FRMD8 (FERM domain-containing protein 8) in Sus scrofa

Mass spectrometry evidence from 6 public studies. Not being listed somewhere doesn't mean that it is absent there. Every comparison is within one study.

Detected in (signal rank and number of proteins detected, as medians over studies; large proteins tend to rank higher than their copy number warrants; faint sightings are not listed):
granulosa cells	no. 2500 of 4300 (1 study)
pancreatic ductal organoids	no. 3500 of 8300 (1 study)
pancreas	no. 3600 of 6900 (1 study)
lung	no. 3900 of 6100 (1 study)
endometrium	no. 3500 of 5100 (1 study)
pituitary gland	no. 4000 of 6400 (1 study)